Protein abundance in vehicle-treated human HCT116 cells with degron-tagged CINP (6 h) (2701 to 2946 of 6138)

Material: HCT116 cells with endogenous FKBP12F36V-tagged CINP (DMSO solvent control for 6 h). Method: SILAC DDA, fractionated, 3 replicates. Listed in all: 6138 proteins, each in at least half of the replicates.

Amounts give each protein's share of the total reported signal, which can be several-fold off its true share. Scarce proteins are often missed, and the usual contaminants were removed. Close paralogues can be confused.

2701. TTI1 | 44 ppm
2702. PTRHD1 | 44 ppm
2703. TMED9 | 44 ppm
2704. SF3B6 | 44 ppm
2705. GNG10 | 44 ppm
2706. VAC14 | 44 ppm
2707. NLRP2 | 44 ppm
2708. COLGALT1 | 44 ppm
2709. VIRMA | 44 ppm
2710. NUP43 | 43 ppm
2711. HDAC4 | 43 ppm
2712. MRPL21 | 43 ppm
2713. RUFY1 | 43 ppm
2714. CRAT | 43 ppm
2715. PIK3C2A | 43 ppm
2716. PRCP | 43 ppm
2717. PDXP | 43 ppm
2718. NDUFB1 | 43 ppm
2719. EML2 | 43 ppm
2720. LYPLAL1 | 43 ppm
2721. FKBP8 | 43 ppm
2722. AKAP1 | 43 ppm
2723. ACSF2 | 43 ppm
2724. RECQL | 43 ppm
2725. HIGD2A | 43 ppm
2726. GNAI1 | 43 ppm
2727. POLD2 | 43 ppm
2728. DERL1 | 43 ppm
2729. NRBP1 | 43 ppm
2730. MFSD10 | 43 ppm
2731. UBE2D3 | 43 ppm, found in 2 of 3
2732. ZNF280C | 43 ppm
2733. SRBD1 | 43 ppm
2734. GSDMD | 43 ppm
2735. ZFP91 | 43 ppm
2736. TJP3 | 43 ppm
2737. DUS2 | 43 ppm
2738. ARHGAP12 | 43 ppm
2739. EHMT2 | 43 ppm
2740. HAGH | 43 ppm
2741. FKBP15 | 43 ppm
2742. ARHGAP18 | 43 ppm
2743. INTS13 | 42 ppm
2744. VAV2 | 42 ppm, found in 2 of 3
2745. ATAD2 | 42 ppm
2746. CLMN | 42 ppm
2747. GTPBP10 | 42 ppm
2748. NTPCR | 42 ppm
2749. DHFR | 42 ppm
2750. UBE3C | 42 ppm
2751. PON2 | 42 ppm
2752. MRPS17 | 42 ppm
2753. CIAO1 | 42 ppm
2754. ANKRD17 | 42 ppm
2755. MTARC1 | 42 ppm
2756. PEAK1 | 42 ppm, found in 2 of 3
2757. MRPL53 | 42 ppm
2758. MBNL2 | 42 ppm
2759. PAK4 | 42 ppm
2760. STX18 | 42 ppm
2761. CBFB | 42 ppm
2762. DDRGK1 | 42 ppm
2763. USP36 | 42 ppm
2764. CSK | 42 ppm
2765. WASF2 | 42 ppm
2766. FBXL18 | 42 ppm
2767. PDCL3 | 42 ppm
2768. ZRANB2 | 42 ppm
2769. TOP2B | 42 ppm
2770. CMAS | 42 ppm
2771. RAB3GAP2 | 42 ppm
2772. SQOR | 42 ppm
2773. TIMM10 | 42 ppm
2774. DHX40 | 42 ppm
2775. MORC3 | 42 ppm
2776. NPTN | 42 ppm
2777. PAM16 | 42 ppm
2778. COX17 | 42 ppm
2779. ENDOD1 | 41 ppm
2780. STX7 | 41 ppm
2781. TFCP2 | 41 ppm
2782. CARS2 | 41 ppm, found in 2 of 3
2783. CTR9 | 41 ppm
2784. TRRAP | 41 ppm
2785. MCM3AP | 41 ppm
2786. MRI1 | 41 ppm
2787. CDC40 | 41 ppm
2788. SLC27A4 | 41 ppm
2789. MALSU1 | 41 ppm
2790. REXO2 | 41 ppm
2791. SRA1 | 41 ppm
2792. PHF3 | 41 ppm
2793. SRGAP2 | 41 ppm
2794. RAP1A | 41 ppm, found in 2 of 3
2795. DUSP12 | 41 ppm, found in 2 of 3
2796. SACM1L | 41 ppm
2797. SCYL2 | 41 ppm
2798. PEF1 | 41 ppm
2799. SDCBP | 41 ppm
2800. ARFGAP2 | 41 ppm
2801. MBD2 | 41 ppm
2802. NDC1 | 41 ppm
2803. DNAJA4 | 40 ppm
2804. PREB | 40 ppm
2805. EIF2B3 | 40 ppm
2806. XPO4 | 40 ppm
2807. GAK | 40 ppm
2808. WDR26 | 40 ppm
2809. SPINT1 | 40 ppm
2810. A0A1W2PNV4 Actin-related protein 2/3 complex subunit 1A | 40 ppm
2811. TM9SF3 | 40 ppm
2812. B2M | 40 ppm
2813. GTF3C5 | 40 ppm
2814. FAU | 40 ppm
2815. PTGR2 | 40 ppm
2816. COMMD3-BMI1 | 40 ppm
2817. HLTF | 40 ppm
2818. POLR1B | 40 ppm
2819. NCBP3 | 40 ppm
2820. MRPL23 | 40 ppm
2821. PPT1 | 40 ppm
2822. PAWR | 40 ppm
2823. GTF2H2 | 40 ppm
2824. CHMP5 | 40 ppm, found in 2 of 3
2825. ZFPL1 | 40 ppm
2826. TSTD1 | 40 ppm
2827. WASHC2A | 40 ppm
2828. FLOT2 | 40 ppm
2829. RBP7 | 40 ppm, found in 2 of 3
2830. SPTLC2 | 40 ppm
2831. GTPBP1 | 40 ppm
2832. PPM1L | 40 ppm, found in 2 of 3
2833. CDK7 | 40 ppm
2834. RAC2 | 40 ppm, found in 2 of 3
2835. IPO8 | 40 ppm
2836. SRSF4 | 40 ppm
2837. SYPL1 | 39 ppm, found in 2 of 3
2838. PCID2 | 39 ppm
2839. ECSIT | 39 ppm
2840. TMEM209 | 39 ppm
2841. SPOUT1 | 39 ppm
2842. ACADS | 39 ppm
2843. MRPS11 | 39 ppm
2844. FAF1 | 39 ppm
2845. ATP6V1D | 39 ppm
2846. LRRC40 | 39 ppm
2847. ZNG1A/ZNG1B | 39 ppm
2848. SBF1 | 39 ppm
2849. RBBP5 | 39 ppm
2850. CEPT1 | 39 ppm
2851. TATDN1 | 39 ppm
2852. YAP1 | 39 ppm
2853. POMK | 39 ppm
2854. WBP4 | 39 ppm
2855. AUP1 | 39 ppm
2856. CRYBG1 | 39 ppm
2857. GPX8 | 39 ppm
2858. RRP8 | 39 ppm
2859. PSME4 | 39 ppm
2860. GTPBP3 | 39 ppm
2861. ALDH6A1 | 39 ppm
2862. MPZL1 | 39 ppm
2863. GOLGA5 | 39 ppm
2864. HPF1 | 39 ppm
2865. SUPT4H1 | 39 ppm
2866. GNAS | 39 ppm
2867. JUND | 39 ppm
2868. MYO5A | 39 ppm
2869. MRM1 | 39 ppm
2870. THOC1 | 39 ppm
2871. RIN1 | 39 ppm
2872. CTU1 | 39 ppm
2873. NUSAP1 | 38 ppm
2874. PHIP | 38 ppm
2875. UTP11 | 38 ppm, found in 2 of 3
2876. HSD17B8 | 38 ppm
2877. SMN1 | 38 ppm, found in 2 of 3
2878. ZNF787 | 38 ppm
2879. SLC25A4 | 38 ppm
2880. MED1 | 38 ppm
2881. MRPL58 | 38 ppm
2882. TSSC4 | 38 ppm
2883. FDX1 | 38 ppm
2884. GINS4 | 38 ppm
2885. TRAPPC3 | 38 ppm
2886. INTS6 | 38 ppm
2887. FIGNL1 | 38 ppm
2888. YTHDF1 | 38 ppm
2889. GCLM | 38 ppm
2890. PSMF1 | 38 ppm
2891. EIF2D | 38 ppm
2892. ORC2 | 38 ppm
2893. CDC27 | 38 ppm
2894. ASH2L | 38 ppm
2895. COL12A1 | 37 ppm
2896. DPH5 | 37 ppm
2897. PAXBP1 | 37 ppm
2898. THUMPD3 | 37 ppm
2899. ITCH | 37 ppm
2900. NOL8 | 37 ppm
2901. DCUN1D5 | 37 ppm
2902. SIRT1 | 37 ppm
2903. ZFAND1 | 37 ppm
2904. MRPL34 | 37 ppm
2905. CHD1L | 37 ppm
2906. TIPRL | 37 ppm
2907. MRPS15 | 37 ppm, found in 2 of 3
2908. CHD8 | 37 ppm
2909. NOA1 | 37 ppm
2910. QTRT1 | 37 ppm
2911. DRG2 | 37 ppm
2912. TMX2 | 37 ppm
2913. ARMC10 | 37 ppm
2914. GNL3L | 37 ppm
2915. NDUFAF1 | 37 ppm
2916. INTS9 | 37 ppm
2917. NIPBL | 37 ppm
2918. HSCB | 37 ppm
2919. PDF | 37 ppm
2920. ASF1B | 37 ppm
2921. CRLF3 | 37 ppm
2922. SH3GLB1 | 36 ppm
2923. SLC27A2 | 36 ppm
2924. PALM | 36 ppm
2925. WNK1 | 36 ppm
2926. POU2F1 | 36 ppm
2927. KRT20 | 36 ppm
2928. SPAG9 | 36 ppm
2929. SMARCB1 | 36 ppm, found in 2 of 3
2930. CDC42BPA | 36 ppm
2931. PCYOX1 | 36 ppm
2932. TRIP4 | 36 ppm
2933. TOX4 | 36 ppm, found in 2 of 3
2934. GGA1 | 36 ppm
2935. INTS4 | 36 ppm
2936. AP3M1 | 36 ppm
2937. TRMT1L | 36 ppm
2938. CZIB | 36 ppm
2939. SDSL | 36 ppm
2940. SREK1 | 36 ppm
2941. FERMT1 | 36 ppm
2942. SYNE2 | 36 ppm
2943. SNTB2 | 36 ppm, found in 2 of 3
2944. GPALPP1 | 36 ppm
2945. MORF4L1 | 36 ppm
2946. WDR82 | 36 ppm